# Proteome of cultured undifferentiated mouse spermatogonia (rows 1–256 of 4611)

Undifferentiated spermatogonia were isolated from mouse testes around postnatal day 5 by sorting CD9-positive, c-Kit-negative cells. They were then expanded long term on feeder cells in medium containing GDNF, FGF, EGF and LIF. Such cultures keep stem and progenitor spermatogonia that can restore spermatogenesis after transplantation.

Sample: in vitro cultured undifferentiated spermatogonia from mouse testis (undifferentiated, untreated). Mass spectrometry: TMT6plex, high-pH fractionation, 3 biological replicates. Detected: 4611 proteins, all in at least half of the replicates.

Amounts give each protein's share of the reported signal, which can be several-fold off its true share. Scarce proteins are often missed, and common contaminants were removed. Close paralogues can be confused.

| Symbol | Name | Share (%) |
| --- | --- | --- |
| Hspa8 | Heat shock cognate 71 kDa protein | 0.66 |
| Hsp90ab1 | Heat shock protein HSP 90-beta | 0.62 |
| Eef2 | Elongation factor 2 | 0.48 |
| H2bc3 | Histone H2B type 1-B | 0.47 |
| Pkm | Pyruvate kinase PKM | 0.4 |
| Tubb4b/Tubb4a | Tubulin beta-4B chain | 0.39 |
| Hsp90aa1 | Heat shock protein HSP 90-alpha | 0.39 |
| H4c1 | Histone H4 | 0.37 |
| Actg1/Actb | Actin, cytoplasmic 2 | 0.35 |
| Ncl | Nucleolin | 0.34 |
| Eef1a1 | Elongation factor 1-alpha 1 | 0.34 |
| Hspa4 | Heat shock 70 kDa protein 4 | 0.33 |
| Hsp90b1 | Endoplasmin | 0.32 |
| Parp1 | Poly [ADP-ribose] polymerase 1 | 0.29 |
| Dync1h1 | Cytoplasmic dynein 1 heavy chain 1 | 0.29 |
| Hnrnpu | Heterogeneous nuclear ribonucleoprotein U | 0.28 |
| Tuba3a/Tuba8 | Tubulin alpha-3 chain | 0.28 |
| Hspa5 | Endoplasmic reticulum chaperone BiP | 0.28 |
| Myh9 | Myosin-9 | 0.28 |
| Eno1 | Alpha-enolase | 0.28 |
| Mdh2 | Malate dehydrogenase, mitochondrial | 0.26 |
| Prdx1 | Peroxiredoxin-1 | 0.26 |
| Pdia3 | Protein disulfide-isomerase A3 | 0.26 |
| Ddx5 | Probable ATP-dependent RNA helicase DDX5 | 0.26 |
| Ppia | Peptidyl-prolyl cis-trans isomerase A | 0.25 |
| Vcp | Transitional endoplasmic reticulum ATPase | 0.25 |
| Top2a | DNA topoisomerase 2-alpha | 0.24 |
| Mdn1 | Midasin | 0.24 |
| Cct8 | T-complex protein 1 subunit theta | 0.24 |
| Hspa9 | Stress-70 protein, mitochondrial | 0.24 |
| H3c2 | Histone H3.2 | 0.23 |
| Hyou1 | Hypoxia up-regulated protein 1 | 0.23 |
| Gpi | Glucose-6-phosphate isomerase | 0.22 |
| Tpr | Nucleoprotein TPR | 0.22 |
| P4hb | Protein disulfide-isomerase | 0.22 |
| Hspd1 | 60 kDa heat shock protein, mitochondrial | 0.22 |
| Calr | Calreticulin | 0.22 |
| Cct3 | T-complex protein 1 subunit gamma | 0.21 |
| Ranbp2 | E3 SUMO-protein ligase RanBP2 | 0.21 |
| Cct5 | T-complex protein 1 subunit epsilon | 0.21 |
| Stip1 | Stress-induced-phosphoprotein 1 | 0.2 |
| Gapdh | Glyceraldehyde-3-phosphate dehydrogenase | 0.2 |
| Eprs1 | Bifunctional glutamate/proline--tRNA ligase | 0.2 |
| Dhx9 | ATP-dependent RNA helicase A | 0.2 |
| Cltc | Clathrin heavy chain 1 | 0.2 |
| H1-3 | Histone H1.3 | 0.19 |
| Fkbp4 | Peptidyl-prolyl cis-trans isomerase FKBP4 | 0.19 |
| Rps3 | Small ribosomal subunit protein uS3 | 0.19 |
| Pdia4 | Protein disulfide-isomerase A4 | 0.19 |
| Rpl3 | Large ribosomal subunit protein uL3 | 0.19 |
| Mageb4 | Melanoma-associated antigen B4 | 0.18 |
| Acly | ATP-citrate synthase | 0.18 |
| Npm1 | Nucleophosmin | 0.18 |
| Nasp | Nuclear autoantigenic sperm protein | 0.18 |
| Aldoa | Fructose-bisphosphate aldolase A | 0.18 |
| Cct7 | T-complex protein 1 subunit eta | 0.17 |
| Numa1 | Nuclear mitotic apparatus protein 1 | 0.17 |
| Ywhaz | 14-3-3 protein zeta/delta | 0.17 |
| Mybbp1a | Myb-binding protein 1A | 0.17 |
| Smarca5 | SWI/SNF-related matrix-associated actin-dependent regulator of chromatin subfamily A member 5 | 0.17 |
| Ddx21 | Nucleolar RNA helicase 2 | 0.17 |
| Cad | Multifunctional protein CAD | 0.17 |
| Smc3 | Structural maintenance of chromosomes protein 3 | 0.17 |
| Nudc | Nuclear migration protein nudC | 0.17 |
| H2ax | Histone H2AX | 0.17 |
| Eif3a | Eukaryotic translation initiation factor 3 subunit A | 0.17 |
| Scml2 | Scm polycomb group protein like 2 | 0.17 |
| Cct2 | T-complex protein 1 subunit beta | 0.16 |
| Hspe1 | 10 kDa heat shock protein, mitochondrial | 0.16 |
| Mcm3 | DNA replication licensing factor MCM3 | 0.16 |
| Hnrnpm | Heterogeneous nuclear ribonucleoprotein M | 0.16 |
| Smchd1 | Structural maintenance of chromosomes flexible hinge domain-containing protein 1 | 0.16 |
| Sfpq | Splicing factor, proline- and glutamine-rich | 0.16 |
| Cct4 | T-complex protein 1 subunit delta | 0.16 |
| Vars1 | Valine--tRNA ligase | 0.15 |
| Atp5f1a | ATP synthase F(1) complex subunit alpha, mitochondrial | 0.15 |
| Igf2bp1 | Insulin-like growth factor 2 mRNA-binding protein 1 | 0.15 |
| Prpf8 | Pre-mRNA-processing-splicing factor 8 | 0.15 |
| Rps3a | Small ribosomal subunit protein eS1 | 0.15 |
| Trim28 | Transcription intermediary factor 1-beta | 0.15 |
| Rpl5 | Large ribosomal subunit protein uL18 | 0.15 |
| Pabpc1 | Polyadenylate-binding protein 1 | 0.15 |
| Rpl4 | Large ribosomal subunit protein uL4 | 0.15 |
| Pgam1 | Phosphoglycerate mutase 1 | 0.15 |
| Dnmt1 | DNA (cytosine-5)-methyltransferase 1 | 0.14 |
| Hadha | Trifunctional enzyme subunit alpha, mitochondrial | 0.14 |
| Hnrnpa2b1 | Heterogeneous nuclear ribonucleoproteins A2/B1 | 0.14 |
| Stmn1 | Stathmin | 0.14 |
| Tpm3-rs7 | Tropomyosin 3, related sequence 7 | 0.14 |
| Aco2 | Aconitate hydratase, mitochondrial | 0.14 |
| Snd1 | Staphylococcal nuclease domain-containing protein 1 | 0.14 |
| Msh6 | DNA mismatch repair protein Msh6 | 0.14 |
| Smc2 | Structural maintenance of chromosomes protein 2 | 0.14 |
| Mcm2 | DNA replication licensing factor MCM2 | 0.14 |
| Eif4a1 | Eukaryotic initiation factor 4A-I | 0.13 |
| Lmnb1 | Lamin-B1 | 0.13 |
| Mcm5 | DNA replication licensing factor MCM5 | 0.13 |
| Rpn1 | Dolichyl-diphosphooligosaccharide--protein glycosyltransferase subunit 1 | 0.13 |
| Uba2 | SUMO-activating enzyme subunit 2 | 0.13 |
| Tcp1 | T-complex protein 1 subunit alpha | 0.13 |
| Dhx15 | ATP-dependent RNA helicase DHX15 | 0.13 |
| Cct6a | T-complex protein 1 subunit zeta | 0.13 |
| Uba1 | Ubiquitin-like modifier-activating enzyme 1 | 0.13 |
| Snrnp200 | U5 small nuclear ribonucleoprotein 200 kDa helicase | 0.13 |
| Ywhae | 14-3-3 protein epsilon | 0.13 |
| Eef1g | Elongation factor 1-gamma | 0.13 |
| Msh2 | DNA mismatch repair protein Msh2 | 0.13 |
| Supt16h | FACT complex subunit SPT16 | 0.12 |
| Pa2g4 | Proliferation-associated protein 2G4 | 0.12 |
| Rars1 | Arginine--tRNA ligase, cytoplasmic | 0.12 |
| Rps27a | Ubiquitin-ribosomal protein eS31 fusion protein | 0.12 |
| Lig1 | DNA ligase 1 | 0.12 |
| Gart | Trifunctional purine biosynthetic protein adenosine-3 | 0.12 |
| Uchl1 | Ubiquitin carboxyl-terminal hydrolase isozyme L1 | 0.12 |
| Rack1 | Small ribosomal subunit protein RACK1 | 0.12 |
| Rps13 | Small ribosomal subunit protein uS15 | 0.12 |
| Mcm4 | DNA replication licensing factor MCM4 | 0.12 |
| Ddx46 | Probable ATP-dependent RNA helicase DDX46 | 0.12 |
| Kars1 | Lysine--tRNA ligase | 0.12 |
| Hmgb1 | High mobility group protein B1 | 0.12 |
| Hk2 | Hexokinase-2 | 0.12 |
| Cbx3 | Chromobox protein homolog 3 | 0.12 |
| Ppid | Peptidyl-prolyl cis-trans isomerase D | 0.12 |
| Lrpprc | Leucine-rich PPR motif-containing protein, mitochondrial | 0.12 |
| Atp5f1b | ATP synthase F(1) complex catalytic subunit beta, mitochondrial | 0.12 |
| Rps2 | Small ribosomal subunit protein uS5 | 0.12 |
| Chd4 | Chromodomain-helicase-DNA-binding protein 4 | 0.12 |
| Mcm6 | DNA replication licensing factor MCM6 | 0.12 |
| Phgdh | D-3-phosphoglycerate dehydrogenase | 0.12 |
| Eif5b | Eukaryotic translation initiation factor 5B | 0.11 |
| Ddx3x | ATP-dependent RNA helicase DDX3X | 0.11 |
| Mcm7 | DNA replication licensing factor MCM7 | 0.11 |
| Baz1b | Tyrosine-protein kinase BAZ1B | 0.11 |
| Afg2a | ATPase family gene 2 protein homolog A | 0.11 |
| Ilf3 | Interleukin enhancer-binding factor 3 | 0.11 |
| Rcc2 | Protein RCC2 | 0.11 |
| Fasn | Fatty acid synthase | 0.11 |
| Rps6 | Small ribosomal subunit protein eS6 | 0.11 |
| Rpl13 | Large ribosomal subunit protein eL13 | 0.11 |
| Nme2 | Nucleoside diphosphate kinase B | 0.11 |
| Aifm1 | Apoptosis-inducing factor 1, mitochondrial | 0.11 |
| Ckap5 | Cytoskeleton-associated protein 5 | 0.11 |
| Hnrnpab | Heterogeneous nuclear ribonucleoprotein A/B | 0.11 |
| Sptan1 | Spectrin alpha chain, non-erythrocytic 1 | 0.11 |
| Psip1 | PC4 and SFRS1-interacting protein | 0.11 |
| Taldo1 | Transaldolase | 0.11 |
| Hells | Lymphocyte-specific helicase | 0.11 |
| Hnrnpa3 | Heterogeneous nuclear ribonucleoprotein A3 | 0.11 |
| Phb2 | Prohibitin-2 | 0.11 |
| Rps4x | Small ribosomal subunit protein eS4 | 0.11 |
| Mtrex | Exosome RNA helicase MTR4 | 0.11 |
| Msn | Moesin | 0.11 |
| Thop1 | Thimet oligopeptidase | 0.11 |
| Rtcb | RNA-splicing ligase RtcB homolog | 0.11 |
| Lars1 | Leucine--tRNA ligase, cytoplasmic | 0.11 |
| Sae1 | SUMO-activating enzyme subunit 1 | 0.1 |
| H1-1 | Histone H1.1 | 0.1 |
| Hnrnpd | Heterogeneous nuclear ribonucleoprotein D0 | 0.1 |
| Aars1 | Alanine--tRNA ligase, cytoplasmic | 0.1 |
| Tufm | Elongation factor Tu, mitochondrial | 0.1 |
| Nup153 | Nuclear pore complex protein Nup153 | 0.1 |
| Ddb1 | DNA damage-binding protein 1 | 0.1 |
| Rps8 | Small ribosomal subunit protein eS8 | 0.1 |
| Rpl7a | Large ribosomal subunit protein eL8 | 0.1 |
| Cand1 | Cullin-associated NEDD8-dissociated protein 1 | 0.1 |
| Rpl23 | Large ribosomal subunit protein uL14 | 0.1 |
| Eftud2 | 116 kDa U5 small nuclear ribonucleoprotein component | 0.1 |
| Hcfc1 | Host cell factor 1 | 0.1 |
| Sf3a1 | Splicing factor 3A subunit 1 | 0.1 |
| Myh10 | Myosin-10 | 0.1 |
| Rpl7 | Large ribosomal subunit protein uL30 | 0.1 |
| Ddx23 | Probable ATP-dependent RNA helicase DDX23 | 0.099 |
| Pdcd11 | Protein RRP5 homolog | 0.098 |
| Prpf6 | Pre-mRNA-processing factor 6 | 0.098 |
| Nop14 | Nucleolar protein 14 | 0.098 |
| Glg1 | Golgi apparatus protein 1 | 0.097 |
| Flna | Filamin-A | 0.097 |
| Canx | Calnexin | 0.097 |
| Ddx1 | ATP-dependent RNA helicase DDX1 | 0.097 |
| Nop56 | Nucleolar protein 56 | 0.097 |
| Ran | GTP-binding nuclear protein Ran | 0.096 |
| Hnrnpk | Heterogeneous nuclear ribonucleoprotein K | 0.096 |
| Cul4b | Cullin-4B | 0.095 |
| Mthfd1 | C-1-tetrahydrofolate synthase, cytoplasmic | 0.095 |
| Rpl6 | Large ribosomal subunit protein eL6 | 0.095 |
| Rpl28 | Large ribosomal subunit protein eL28 | 0.095 |
| Eif3c | Eukaryotic translation initiation factor 3 subunit C | 0.095 |
| Rpl13a | Large ribosomal subunit protein uL13 | 0.095 |
| Fubp1 | Far upstream element-binding protein 1 | 0.094 |
| Ssb | Lupus La protein homolog | 0.094 |
| Sf3b3 | Splicing factor 3B subunit 3 | 0.094 |
| Gmps | GMP synthase [glutamine-hydrolyzing] | 0.094 |
| Pfas | Phosphoribosylformylglycinamidine synthase | 0.093 |
| Cs | Citrate synthase, mitochondrial | 0.093 |
| Upf1 | Regulator of nonsense transcripts 1 | 0.093 |
| Iars1 | Isoleucine--tRNA ligase, cytoplasmic | 0.093 |
| Copa | Coatomer subunit alpha | 0.093 |
| Akr1b1 | Aldo-keto reductase family 1 member B1 | 0.093 |
| Rpl24 | Large ribosomal subunit protein eL24 | 0.092 |
| Huwe1 | E3 ubiquitin-protein ligase HUWE1 | 0.092 |
| Srsf1 | Serine/arginine-rich splicing factor 1 | 0.092 |
| Ppib | Peptidyl-prolyl cis-trans isomerase B | 0.092 |
| Actn4 | Alpha-actinin-4 | 0.092 |
| Ipo5 | Importin-5 | 0.092 |
| Matr3 | Matrin-3 | 0.092 |
| Atic | Bifunctional purine biosynthesis protein ATIC | 0.092 |
| Supt5h | Transcription elongation factor SPT5 | 0.091 |
| Rps9 | Small ribosomal subunit protein uS4 | 0.091 |
| Ampd2 | AMP deaminase 2 | 0.091 |
| Tagln2 | Transgelin-2 | 0.091 |
| Safb | Scaffold attachment factor B1 | 0.09 |
| Serbp1 | SERPINE1 mRNA-binding protein 1 | 0.09 |
| Smc4 | Structural maintenance of chromosomes protein 4 | 0.089 |
| Hnrnpc | Heterogeneous nuclear ribonucleoproteins C1/C2 | 0.089 |
| Abcf2 | ATP-binding cassette sub-family F member 2 | 0.089 |
| Flnb | Filamin-B | 0.089 |
| Rrbp1 | Ribosome-binding protein 1 | 0.089 |
| Rpl8 | Large ribosomal subunit protein uL2 | 0.088 |
| Immt | MICOS complex subunit Mic60 | 0.088 |
| Hnrnpl | Heterogeneous nuclear ribonucleoprotein L | 0.087 |
| Rpl23a | Large ribosomal subunit protein uL23 | 0.086 |
| Sf3b2 | Splicing factor 3B subunit 2 | 0.086 |
| Sf3b1 | Splicing factor 3B subunit 1 | 0.085 |
| Slc25a31 | ADP/ATP translocase 4 | 0.085 |
| Prep | Prolyl endopeptidase | 0.085 |
| Usp7 | Ubiquitin carboxyl-terminal hydrolase 7 | 0.084 |
| Sbno1 | Protein strawberry notch homolog 1 | 0.084 |
| Pgd | 6-phosphogluconate dehydrogenase, decarboxylating | 0.084 |
| Thrap3 | Thyroid hormone receptor-associated protein 3 | 0.084 |
| Ddx4 | ATP-dependent RNA helicase DDX4 | 0.084 |
| Vcl | Vinculin | 0.083 |
| Lonp1 | Lon protease homolog, mitochondrial | 0.083 |
| Ctps1 | CTP synthase 1 | 0.083 |
| Kpnb1 | Importin subunit beta-1 | 0.083 |
| Rps12 | Small ribosomal subunit protein eS12 | 0.082 |
| Gspt1 | Eukaryotic peptide chain release factor GTP-binding subunit ERF3A | 0.082 |
| Smc1a | Structural maintenance of chromosomes protein 1A | 0.082 |
| Gdi2 | Rab GDP dissociation inhibitor beta | 0.082 |
| Ssrp1 | FACT complex subunit SSRP1 | 0.082 |
| Polr2b | DNA-directed RNA polymerase II subunit RPB2 | 0.081 |
| Eif2s2 | Eukaryotic translation initiation factor 2 subunit 2 | 0.081 |
| Cdc5l | Cell division cycle 5-like protein | 0.081 |
| Trip12 | E3 ubiquitin-protein ligase TRIP12 | 0.081 |
| Eif4g1 | Eukaryotic translation initiation factor 4 gamma 1 | 0.081 |
| Rpl17 | Large ribosomal subunit protein uL22 | 0.081 |
| Pdia6 | Protein disulfide-isomerase A6 | 0.08 |
| Ruvbl2 | RuvB-like 2 | 0.08 |
| Nsun2 | RNA cytosine C(5)-methyltransferase NSUN2 | 0.079 |
| Uba6 | Ubiquitin-like modifier-activating enzyme 6 | 0.079 |
| Pfn1 | Profilin-1 | 0.079 |
| Cfl1 | Cofilin-1 | 0.079 |
| Ahcy | Adenosylhomocysteinase | 0.078 |
| Pold1 | DNA polymerase delta catalytic subunit | 0.078 |
| Eif3b | Eukaryotic translation initiation factor 3 subunit B | 0.078 |
| Dnaja1 | DnaJ homolog subfamily A member 1 | 0.078 |
| Dars1 | Aspartate--tRNA ligase, cytoplasmic | 0.078 |

Chaperones, translation elongation factors, histones and cytoskeletal proteins lead the list, with glycolytic enzymes such as pyruvate kinase, enolase, glucose-6-phosphate isomerase and GAPDH also near the top. The germ-cell antigen MAGEB4 ranks high, in keeping with a germline identity. The cells were lifted from feeder cells before lysis, so a small share of feeder-derived protein may be present.